WDL4 Protein WVD2-like 4, Arabidopsis thaliana

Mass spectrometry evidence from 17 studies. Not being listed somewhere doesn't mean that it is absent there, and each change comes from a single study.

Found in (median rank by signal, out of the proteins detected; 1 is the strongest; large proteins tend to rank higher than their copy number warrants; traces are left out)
dry seed — no. 790 of 2800 (1 study)
leaf — no. 1900 of 3100 (3 studies, 1200 to 2000)
whole plant — no. 2400 of 4600 (3 studies, 1400 to 2800)
seedling — no. 2700 of 5200 (10 studies, middle half 1400 to 3400)

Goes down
24 h white light vs 0 h (etiolated), in whole seedlings of Arabidopsis thaliana Col-0 grown 3 days in the dark: 1.5× (n=3)
48 h white light vs 0 h (etiolated), in whole seedlings of Arabidopsis thaliana Col-0 grown 3 days in the dark: 2.8× (n=3)
72 h white light vs 0 h (etiolated), in whole seedlings of Arabidopsis thaliana Col-0 grown 3 days in the dark: 2× (n=3)
96 h white light vs 0 h (etiolated), in whole seedlings of Arabidopsis thaliana Col-0 grown 3 days in the dark: 2.3× (n=3)

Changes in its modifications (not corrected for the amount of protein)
S242 phosphorylation (Q9SJ62): phosphite vs phosphate-starved, in Arabidopsis thaliana suspension cell cultures: 2.8× lower (n=3)
S242 phosphorylation (Q9SJ62): phosphate vs phosphite, in Arabidopsis thaliana suspension cell cultures: 2.3× higher (n=3)